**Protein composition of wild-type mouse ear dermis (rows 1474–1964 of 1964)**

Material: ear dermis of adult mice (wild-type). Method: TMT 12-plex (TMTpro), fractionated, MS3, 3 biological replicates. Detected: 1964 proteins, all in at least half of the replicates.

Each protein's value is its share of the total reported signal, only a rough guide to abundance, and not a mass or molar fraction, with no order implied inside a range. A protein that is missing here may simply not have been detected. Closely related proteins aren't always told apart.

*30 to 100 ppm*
Acox1 [Q9R0H0]; Acta2/Actc1/Actg2 [P62737]; Acyp2 [P56375]; Agrn [A2ASQ1]; Alox15/Huwe1 [P39654]; Apeh [Q8R146]; Apoa4 [P06728]; Atic [Q9CWJ9]; Atp5mf [P56135]; Atp5mk [Q78IK2]; Atp6v0a1 [Q9Z1G4]; Atp6v1g1 [Q9CR51]; Avil [O88398]; Bckdhb [Q6P3A8].
Bzw2 [Q91VK1]; Cab39 [Q06138]; Clu [Q06890]; Copg2 [Q9QXK3]; Ctsg [P28293]; Cul3 [Q9JLV5]; Cul5 [Q9D5V5]; Dnajc13 [D4AFX7]; Dock1 [Q8BUR4]; Eci2 [Q9WUR2]; Eif3j1/Eif3j2 [Q3UGC7]; Emb [P21995]; Emc3 [Q99KI3]; Eml4 [Q3UMY5].
Eno2 [P17183]; Entpd1 [P55772]; Eps15 [P42567]; Ermp1 [Q3UVK0]; Erp29 [P57759]; Fah [P35505]; Fmo2 [Q8K2I3]; Fubp1 [Q91WJ8]; Gart [Q64737]; Gba1 [P17439]; Gk/Gk2 [Q64516]; Glipr2 [Q9CYL5]; Golga7/GOLGA7B [Q91W53]; Gpld1 [O70362].
Grpel1 [Q99LP6]; Gss [P51855]; Hnrnpll [Q921F4]; Hsd11b1 [P50172]; Lgals8 [Q9JL15]; Lgmn [O89017]; Lrrc57 [Q9D1G5]; Macf1 [Q9QXZ0]; Map2k1/Map2k2 [P31938]; Mmp2 [P33434]; Mmut [P16332]; Mrps27 [Q8BK72]; Myadm [O35682]; Numa1 [E9Q7G0].
Obscn [A2AAJ9]; Pcca [Q91ZA3]; Pds5b [Q4VA53]; Pfdn6 [Q03958]; Pgrmc2 [Q80UU9]; Pi4ka [E9Q3L2]; Polr2g [P62488]; Psma2 [P49722]; Pxn [Q8VI36]; Rims1 [Q99NE5]; Rps14 [P62264]; Samd9l [Q69Z37]; Sec24c [G3X972]; Sgcd [P82347].
Skic8 [Q9ERF3]; Smarca5 [Q91ZW3]; Smarcb1 [Q9Z0H3]; Smchd1 [Q6P5D8]; Snx9 [Q91VH2]; Sod3 [O09164]; Srm [Q64674]; Srrt [Q99MR6]; Ssrp1 [Q08943]; Tapbpl [Q8VD31]; Tex10 [Q3URQ0]; Tfrc [Q62351]; Thumpd1 [Q99J36]; Timm44 [O35857].
Tjp2 [Q9Z0U1]; U2af2 [P26369]; Vps4b/Vps4a/Fignl1 [P46467]; Washc5 [Q8C2E7]; Xpnpep2 [B1AVD1]; Xpot [Q9CRT8]; Znf512 [Q69Z99].

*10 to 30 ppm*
Abca9/Abca6 [Q8K449]; Abcb8 [Q9CXJ4]; Abcc4 [E9Q236]; Abhd14b [Q8VCR7]; Ablim1 [Q8K4G5]; Acacb [E9Q4Z2]; Acp6 [Q8BP40]; Actl6b/Actl6a [Q99MR0]; Actr1b [Q8R5C5]; Ada [P03958]; Adh6b [A0A1D5RMB0]; Adpgk [Q8VDL4]; Adprs [Q8CG72]; Adss1 [P28650]; Agpat2 [Q8K3K7]; Agpat4 [Q8K4X7]; Aimp1 [P31230]; Ak1 [Q9R0Y5]; Ak2 [Q9WTP6].
Akt2 [Q60823]; Alpl [P09242]; Ambp [Q07456]; Ap3d1 [O54774]; Apip [Q9WVQ5]; Apod [P51910]; Arap1 [Q4LDD4]; Arfgap1 [Q9EPJ9]; Arrb1/Arrb2 [Q8BWG8]; Atad3a [Q925I1]; Atp6v0a2 [P15920]; Atxn10 [P28658]; Baiap2 [Q8BKX1]; Bak1 [O08734]; Bche [Q03311]; Bckdha [P50136]; Bpgm [P15327]; Bpnt2 [Q80V26]; Bub3 [Q9WVA3].
C1qa [P98086]; Cadm2 [Q8BLQ9]; Casp1 [P29452]; Cav2 [Q9WVC3]; Ccar1 [Q8CH18]; Cd209d [Q91ZW8]; Cd38 [P56528]; Cdc42bpa [Q3UU96]; Cdc42bpb [Q7TT50]; Cdk5/Cdk1/Cdk3/… [P49615]; Cdk5rap3 [Q99LM2]; Chi3l1 [Q61362]; Clcc1 [Q99LI2]; Clec2d [Q91V08]; Cnot1 [Q6ZQ08]; Col17a1 [Q07563]; Cops5 [O35864]; Cops8 [Q8VBV7]; Cpa4 [Q6P8K8].
Cpne1 [Q8C166]; Creld2 [Q9CYA0]; Crk [Q64010]; Ctbp1 [O88712]; Cyp2b10 [P12791]; Dctn3 [Q9Z0Y1]; Ddx46 [Q569Z5]; Dennd10 [Q9D8N2]; Dhodh [O35435]; Dhrs7b [Q99J47]; Diaph1 [O08808]; Dip2b [Q3UH60]; Dis3 [Q9CSH3]; Dkc1 [Q9ESX5]; Dnaja1 [P63037]; Dnase2 [P56542]; Dnm3 [Q8BZ98]; Dnpep [Q9Z2W0]; Dst [Q91ZU6].
Dusp14 [Q9JLY7]; Dusp3 [Q9D7X3]; Ecm1 [Q61508]; Egfr [Q01279]; Eif6 [O55135]; Elane [Q3UP87]; Emc2 [Q9CRD2]; Eng [Q63961]; Enpp3 [Q6DYE8]; Epb41/Epb41l1 [P48193]; Ephx2 [P34914]; Eps15l1 [Q60902]; Ergic3 [Q9CQE7]; Erlec1 [Q8VEH8]; Fa2h [Q5MPP0]; Fads6 [Q80UG1]; Fahd2a [Q3TC72]; Fam20b [Q8VCS3]; Farp1 [F8VPU2].
Fbp1 [Q9QXD6]; Fdxr [Q61578]; Fhl3 [Q9R059]; Flii [Q9JJ28]; Fuca1 [Q99LJ1]; Fv4 [P11370]; Galk2 [Q68FH4]; Ganc [Q8BVW0]; Gapvd1 [Q6PAR5]; Gbe1 [Q9D6Y9]; Gc [P21614]; Get4 [Q9D1H7]; Gfpt1 [P47856]; Ghitm [Q91VC9]; Glb1 [P23780]; Gmppb [Q8BTZ7]; Gnao1 [P18872]; Gpx3 [P46412]; Gsdma/Gsdma3 [Q9EST1].
Gstt1 [Q64471]; H2-Q8/H2-Q7 [P14430]; Hagh [Q99KB8]; Hebp1 [Q9R257]; Hk3 [Q3TRM8]; Hnrnpf [Q9Z2X1]; Hnrnph2 [P70333]; Hook3 [Q8BUK6]; Huwe1 [Q7TMY8]; Ifi204 [P0DOV2]; Ighg/Ighg2a [P01863]; Ighg1 [P01869]; Il16 [O54824]; Ilf2 [Q9CXY6]; Ipo11 [Q8K2V6]; Isyna1 [Q9JHU9]; Itga3 [Q62470]; Itih4 [A6X935]; Itpa [Q9D892].
Kank2 [Q8BX02]; Kcp [Q3U492]; Kdelr3 [Q8R1L4]; Krt28 [A6BLY7]; Krt73 [Q6NXH9]; Krt80 [Q0VBK2]; Krt90 [E9Q1Z0]; Kyat3 [Q71RI9]; Lactb [Q9EP89]; Larp4 [Q8BWW4]; Las1l [A2BE28]; Lemd3 [Q9WU40]; Letm1 [Q9Z2I0]; Lgals9 [O08573]; Lman1 [Q9D0F3]; Loxl2 [P58022]; Lrrc15 [Q80X72]; Lrrc9 [Q8CDN9]; Lsm6 [P62313].
Lyn [P25911]; Magoh/Magohb [P61327]; Mamdc2 [Q8CG85]; Man2c1 [Q91W89]; Map1s [Q8C052]; Map3k20 [Q9ESL4]; Mars1 [Q68FL6]; Matr3 [Q8K310]; Mcm2 [P97310]; Mcu [Q3UMR5]; Me2 [Q99KE1]; Med16 [Q6PGF3]; Mgat1 [P27808]; Mmp3 [P28862]; Mocs1 [Q5RKZ7]; Mogs [Q80UM7]; Mpc2/Znf142 [Q9D023]; Mpdu1 [Q9R0Q9]; Mrc2 [Q64449].
Mrpl37 [Q921S7]; Mrps23 [Q8VE22]; Mybbp1a [Q7TPV4]; Myl12b [Q3THE2]; Myl6b [Q8CI43]; Myo1e/Myo1f [E9Q634]; Myo1g [Q5SUA5]; Nans [Q99J77]; Naxe [Q8K4Z3]; Nccrp1 [G3X9C2]; Ncln [Q8VCM8]; Ndufa10 [Q99LC3]; Ndufb6 [Q3UIU2]; Necap2 [Q9D1J1]; Nek7 [Q9ES74]; Nfkb1 [P25799]; Niban1 [Q3UW53]; Npnt [Q91V88]; Npr2 [Q6VVW5].
Nrdc [Q8BHG1]; Nsun2 [Q1HFZ0]; Obp1a [Q9D3H2]; Oplah [Q8K010]; Padi2 [Q08642]; Papln [Q9EPX2]; Parp1 [P11103]; Parvb [Q9ES46]; Pcyox1 [Q9CQF9]; Pdk3 [Q922H2]; Pgap1 [Q3UUQ7]; Pgm2 [Q7TSV4]; Pign [Q9R1S3]; Pigu [Q8K358]; Pik3r4 [Q8VD65]; Pithd1 [Q8BWR2]; Pitpnb [P53811]; Pla2g4a [P47713]; Plcb4 [Q91UZ1].
Plcd1 [Q8R3B1]; Plcg2 [Q8CIH5]; Pld2 [P97813]; Podn [Q7TQ62]; Poglut3 [G5E897]; Polr2a [P08775]; Pon1 [P52430]; Pon3 [Q62087]; Ppp6c [Q9CQR6]; Prkar1a [Q9DBC7]; Prpf6 [Q91YR7]; Prps1l1 [Q8C5R8]; Psmc5 [P62196]; Psmd5 [Q8BJY1]; Psme4 [Q5SSW2]; Ptcd2 [Q8R3K3]; Ptk7 [Q8BKG3]; Purb [O35295]; Pycr2/Pycr1 [Q922Q4].
Q91V76 (Ester hydrolase C11orf54 homolog); Qars1 [Q8BML9]; Rab27a [Q9ERI2]; Rab4b [Q91ZR1]; Rap1gds1 [E9Q912]; Rasa1 [E9PYG6]; Rasa4 [Q6PFQ7]; Rftn1 [Q6A0D4]; Rigi [Q6Q899]; RO60 [O08848]; Rock2 [P70336]; Rpl30 [P62889]; Rps5 [P97461]; Rrp9 [Q91WM3]; S100a1 [P56565]; Sart3 [Q9JLI8]; Sccpdh [Q8R127]; Sdk2 [Q6V4S5]; Sdr16c5 [Q7TQA3].
Sec23b [Q9D662]; Sec63 [Q8VHE0]; Septin10 [Q8C650]; Serpina12 [Q7TMF5]; Sf3b2 [Q3UJB0]; Sgsh [Q9EQ08]; Sh3gl1 [Q62419]; Sin3a [Q60520]; Slc12a4/Slc12a6 [Q9JIS8]; Smarcc1/Smarcc2 [P97496]; Smpd2 [O70572]; Snca [O55042]; Snx17 [Q8BVL3]; Soat1 [Q61263]; Sorbs2 [Q3UTJ2]; Sort1 [Q6PHU5]; Sppl2a [Q9JJF9]; Ssr1 [Q9CY50]; Stam [P70297].
Steap4 [Q923B6]; Stfa1 [P35175]; Stim1 [P70302]; Stk4/Stk3 [Q9JI11]; Supt5h [O55201]; Swap70 [Q6A028]; Syngr1 [O55100]; Tcirg1 [Q9JHF5]; Tjp1 [P39447]; Tmem38b [Q9DAV9]; Tmx2 [Q9D710]; Tnnt3/Tnnt1 [Q9QZ47]; Tns2 [Q8CGB6]; Trappc3 [O55013]; Trpv4 [Q9EPK8]; Tsnax [Q9QZE7]; Tspan15 [F7BWT7]; Tspan8 [Q8R3G9]; Txndc17 [Q9CQM5].
U2surp [Q6NV83]; Uba6 [Q8C7R4]; Ugt1a1 [Q63886]; Usp10 [P52479]; Usp14 [Q9JMA1]; Usp39 [Q3TIX9]; Vcan [Q62059]; Vit [Q8VHI5]; Vps51 [Q3UVL4]; Vwa8 [Q8CC88]; Wdfy1 [E9Q4P1]; Wdr26 [Q8C6G8]; Xpo7 [Q9EPK7]; Xrcc6 [P23475]; Xrn2 [Q9DBR1].

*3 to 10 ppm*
Aaas [P58742]; Abcb10 [Q9JI39]; Abcb1a [P21447]; Abcg2 [Q7TMS5]; Acox3 [Q9EPL9]; Afdn [Q9QZQ1]; Akap12 [Q9WTQ5]; Anapc4 [Q91W96]; Api5 [O35841]; Arfgef1/Arfgef2 [G3X9K3]; Arhgef6/Arhgef7 [Q8K4I3]; Arl8b [Q9CQW2]; Asap2 [Q7SIG6]; Cab39l [Q9DB16]; Cbx3 [P23198]; Ccdc134 [Q8C7V8]; Col2a1 [P28481]; Commd10 [Q8JZY2]; Cops3 [O88543]; Cspg4 [Q8VHY0]; Ctsc [P97821]; Cyb5b [Q9CQX2]; Cyrib [Q921M7]; Cyth3/Cyth2 [O08967]; Dbnl [Q62418]; Dcakd [Q8BHC4]; Dsg3 [O35902]; Ecm2 [Q5FW85]; Ecpas [Q6PDI5].
Eif3i [Q9QZD9]; Eif3m [Q99JX4]; Endod1 [Q8C522]; Faf2 [Q3TDN2]; Fmo5 [P97872]; Galnt1/Galnt13 [O08912]; Gpc4 [P51655]; Gpr89 [Q8BS95]; Gsdmd [Q9D8T2]; H6pd [Q8CFX1]; Ints11 [Q9CWS4]; Ipo9 [Q91YE6]; Keap1 [Q9Z2X8]; Klc1 [O88447]; Lsm8 [Q6ZWM4]; Mark3 [Q03141]; Mfn1/Mfn2 [Q811U4]; Mtrex [Q9CZU3]; Myh3 [P13541]; Ncald [Q91X97]; Obsl1 [D3YYU8]; P3h1 [Q3V1T4]; Pacs1 [Q8K212]; Pafah1b2 [Q61206]; Pbxip1 [Q3TVI8]; Plvap [Q91VC4]; Pnn [O35691]; Polr1c [P52432]; Prg2 [Q61878].
Psmd7 [P26516]; Ptbp3 [Q8BHD7]; Puf60 [Q3UEB3]; Rab21 [P35282]; Rbm39 [Q8VH51]; Reck [Q9Z0J1]; Serpina3m [Q03734]; Slc25a22 [Q9D6M3]; Slc27a1 [Q60714]; Slc35b2 [Q91ZN5]; Smap1 [Q91VZ6]; Smpd1 [Q04519]; Sntb1 [Q99L88]; Syne2 [Q6ZWQ0]; Tap1 [P21958]; Timm50 [Q9D880]; Trrap [Q80YV3]; Txnrd3 [Q99MD6]; Uba5 [Q8VE47]; Ube2j1 [Q9JJZ4]; Ube3a [O08759]; Ubr4 [A2AN08]; Ufl1 [Q8CCJ3]; Urah [Q9CRB3]; Usp15/Usp11/Usp4 [Q8R5H1]; Vnn1 [Q9Z0K8]; Vps11 [Q91W86]; Vps35l [Q8BWQ6].

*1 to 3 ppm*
Ankfy1 [Q810B6]; Cd14 [P10810]; Fcho2 [Q3UQN2]; Fmnl3/Fmnl2 [Q6ZPF4]; Gtf2e1 [Q9D0D5]; Iigp1 [Q9QZ85]; Plcb3 [P51432]; Pltp [P55065]; Ppme1 [Q8BVQ5]; Rbm25 [B2RY56]; Sbspon [Q3UPR9]; Vangl1 [Q80Z96].

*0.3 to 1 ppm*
Psmd4 [O35226].

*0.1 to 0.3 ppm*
Secisbp2l [Q6A098].